== XP_017283205.1 (phosphoglycerate mutase 1-like), Kryptolebias marmoratus ==

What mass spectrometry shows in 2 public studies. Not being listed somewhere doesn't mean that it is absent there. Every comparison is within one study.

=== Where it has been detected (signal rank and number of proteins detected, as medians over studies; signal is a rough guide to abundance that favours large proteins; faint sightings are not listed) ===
- forebrain	no. 61 of 1200 (1 study)
- brain	no. 73 of 810 (1 study)
- liver	no. 240 of 800 (1 study)